**H2BC12L – Histone H2B type F-S, Homo sapiens**

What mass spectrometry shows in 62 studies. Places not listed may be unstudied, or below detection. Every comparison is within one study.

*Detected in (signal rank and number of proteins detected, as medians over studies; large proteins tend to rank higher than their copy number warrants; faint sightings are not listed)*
- IMR-90 cells [no. 2 of 7500 (1 study)]
- cardiac organoids [no. 2 of 3700 (1 study)]
- Merkel cell carcinoma xenograft tumor (Homo sapiens with Mus musculus) [no. 4 of 11000 (1 study)]
- kidney organoids [no. 3 of 3500 (1 study)]
- colon cancer cells [no. 4 of 6100 (1 study)]
- trophectoderm-like cells [no. 5 of 8600 (1 study)]
- 3D bone model [no. 4 of 3300 (1 study)]
- BE(2)-C cells [no. 5 of 3500 (1 study)]
- olfactory bulb [no. 5 of 3300 (1 study)]
- placental villi (Homo sapiens with Zika virus) [no. 7 of 3200 (1 study)]
- bone marrow plasma cells [no. 9 of 3900 (1 study)]
- middle temporal gyrus [no. 9 of 3200 (1 study)]
- placental villi [no. 9 of 3200 (1 study)]
- sensorimotor cortex [no. 9 of 3200 (1 study)]
- HMy2.C1R cells [no. 17 of 7700 (1 study)]
- SW1463 cells [no. 20 of 8600 (1 study)]
- Capan-2 cells [no. 16 of 4900 (1 study)]
- stratum corneum [no. 14 of 3500 (1 study)]
- HPAF-II cells [no. 23 of 4900 (1 study)]
- HPNE cells [no. 25 of 4900 (1 study)]
- olfactory mucosa [no. 22 of 3300 (1 study)]
- RD cells (Homo sapiens with Enterovirus A71) [no. 23 of 2600 (1 study)]
- MCF7-TR cells [no. 17 of 1300 (1 study)]
- BT-474 cells [no. 48 of 7700 (2 studies, 4 to 93)]
- thyroid [no. 25 of 1900 (1 study)]
- lymph node [no. 27 of 2000 (1 study)]
- 1321N1 cells [no. 120 of 11000 (1 study)]
- MDA-MB-468 cells [no. 110 of 8200 (2 studies, 88 to 130)]
- C-33 A cells [no. 45 of 1400 (1 study)]
- MDA-MB-231-LM2 cells [no. 96 of 5600 (1 study)]
- LS180 cells [no. 150 of 11000 (1 study)]
- SK-BR-3 cells [no. 120 of 5600 (1 study)]
- hTERT RPE-1 cells [no. 140 of 7100 (1 study)]
- medulloblastoma [no. 180 of 8200 (1 study)]
- medulloblastoma tumor [no. 190 of 8300 (1 study)]
- SK-MEL-28 cells [no. 240 of 11000 (1 study)]
- SiHa cells [no. 89 of 1400 (1 study)]
- myocardium [no. 150 of 2800 (1 study)]
- H1299 cells [no. 280 of 7500 (2 studies, 8 to 560)]
- SNU-C5 cells (Homo sapiens with Escherichia coli) [no. 320 of 9100 (1 study)]
- intracranial artery [no. 82 of 420 (1 study)]
- SNU-C5 cells [no. 400 of 8000 (1 study)]
- lymph [no. 120 of 250 (1 study)]
- primary hepatocytes [no. 620 of 5400 (2 studies, 9 to 1200)]
- THP-1 cells (Homo sapiens with Mycobacterium marinum) [no. 490 of 3100 (1 study)]
- HepaRG cells [no. 440 of 2200 (1 study)]
- iPSC-derived neuronal cells [no. 960 of 7600 (1 study)]
- melanoma [no. 940 of 6100 (2 studies, 19 to 1900)]
- MCF7 and T47D cells [no. 1300 of 7400 (1 study)]
- SK-MEL-147 cells [no. 1600 of 8000 (1 study)]
- glomerulus [no. 790 of 1900 (1 study)]
- LPS141 cells [no. 1700 of 8200 (1 study)]
- kidney tubules [no. 1600 of 5000 (1 study)]
- A431 cells [no. 2100 of 7900 (1 study)]
- NCI-H1975 cells [no. 2200 of 7900 (1 study)]
- adrenal gland [no. 2000 of 6300 (1 study)]
- NCI-H2030 cells [no. 2600 of 7900 (1 study)]
- BLM cells [no. 2600 of 7700 (1 study)]
- SK-MEL-2 cells [no. 2700 of 8000 (1 study)]
- VL-17A cells [no. 2700 of 6100 (1 study)]
- IMR-32 cells [no. 2000 of 3200 (1 study)]
- kidney cortex [no. 2900 of 6200 (1 study)]
- U937 cells [no. 4500 of 7300 (1 study)]

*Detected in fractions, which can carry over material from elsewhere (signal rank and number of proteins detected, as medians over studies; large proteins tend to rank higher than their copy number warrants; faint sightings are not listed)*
- IMR-90 cells, insoluble fraction [no. 5 of 7300 (1 study)]
- HEK293 cells, chromatin [no. 11 of 4500 (1 study)]
- 3D bone model, culture medium [no. 14 of 2300 (1 study)]
- Jurkat cells, extracellular vesicles [no. 15 of 1600 (1 study)]
- PLB-985 cells, extracellular vesicles [no. 25 of 1500 (1 study)]
- PLB-985 cells, extracellular vesicles (Homo sapiens with Aspergillus fumigatus) [no. 31 of 1500 (1 study)]
- HCT116 cells, mitochondria [no. 120 of 2700 (1 study)]
- DiFi cells, extracellular nanoparticles [no. 120 of 1300 (1 study)]
- keratinocytes, culture medium [no. 130 of 1200 (1 study)]
- A549 cells, late endosomes (Homo sapiens with Influenza A virus) [no. 640 of 7200 (1 study)]
- HCT116 cells, membranes [no. 620 of 3800 (1 study)]
- IMR-90 cells, soluble fraction [no. 930 of 7100 (1 study)]
- A549 cells, early endosomes (Homo sapiens with Influenza A virus) [no. 1300 of 7400 (1 study)]

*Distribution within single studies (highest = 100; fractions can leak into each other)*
- K562 cells 100, Jurkat cells 66, SK-MEL-147 cells 54, LPS141 cells 51, down to SK-MEL-2 cells 25
- MCF10A cells 100, BT-549 cells 43, MDA-MB-231 cells 41

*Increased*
- riboflavin-deficient vs 1 µM riboflavin medium, 96 h — human A375 melanoma cells — 1.6x (n=5)
- riboflavin-deficient vs 1 µM riboflavin medium, 144 h — human A375 melanoma cells — 2.6x (n=5)

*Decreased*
- BT-549 triple-negative breast cancer cells vs non-tumorigenic MCF-10A cells — human BT-549 breast cancer cells vs human MCF-10A breast epithelial cells — 2.2x (n=9)
- replicative senescent vs proliferative, both ATP-supplemented — NP-40-insoluble fraction of human IMR90 lung fibroblasts — 1.5x (n=4)
- replicative senescent vs proliferative — NP-40-soluble fraction of human IMR90 lung fibroblasts — 1.5x (n=4)
- replicative senescent vs proliferative — total lysate of human IMR90 lung fibroblasts — 1.9x (n=4)
- Inflachromene (5 days) vs untreated — proliferative early-passage human IMR90 lung fibroblasts — 1.5x (n=3)
- replicative senescence vs proliferative, both treated with 8 uM Bortezomib for 4 h — human IMR90 lung fibroblasts — 1.5x (n=4)
- day 21 of differentiation vs day 0 iPSCs — human Ff-I01 iPSCs differentiated into hepatocyte-like cells in 2D culture — 2.3x (n=3)
- palbociclib (7 days) vs DMSO, in serum-containing medium — human MDA-MB-231 breast cancer cells — 2.6x (n=2)
- palbociclib (7 days) vs DMSO, serum-free medium for the last 24 h — human MDA-MB-231 breast cancer cells — 2.4x (n=3)
- MDA-MB-231 triple-negative breast cancer cells vs non-tumorigenic MCF-10A cells — human MDA-MB-231 breast cancer cells vs human MCF-10A breast epithelial cells — 2.3x (n=9)
- hypoxia vs normoxia, both at pH 7.4 — human SW1222 colorectal cancer cells — 4.9x (n=3)

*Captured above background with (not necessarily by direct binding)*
- VPS72 antibody IP vs GFP antibody IP — native mononucleosome chromatin immunoprecipitates from human HEK293T cells — 8.6x (n=2)

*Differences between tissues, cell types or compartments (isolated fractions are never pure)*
- late vs early endosomes, infected without amphotericin B — Homo sapiens A549 cells — 2.6x higher (n=3)
- PC3 vs 22RV1 cells, both vehicle controls in full medium — Homo sapiens — 1.9x lower (n=2)
- small extracellular vesicles vs cell lysate — human SW480 colorectal cancer cells — 5.1x lower (n=3)
- large extracellular vesicles vs cell lysate — human SW480 colorectal cancer cells — 9.6x lower (n=3)
- small membrane-bound remnants vs cell lysate — human SW480 colorectal cancer cells — 3.8x higher (n=3)
- small extracellular vesicles vs cell lysate — human SW620 colorectal cancer cells — 24x lower (n=3)
- large extracellular vesicles vs cell lysate — human SW620 colorectal cancer cells — 31x lower (n=3)
- small membrane-bound remnants vs cell lysate — human SW620 colorectal cancer cells — 4x lower (n=3)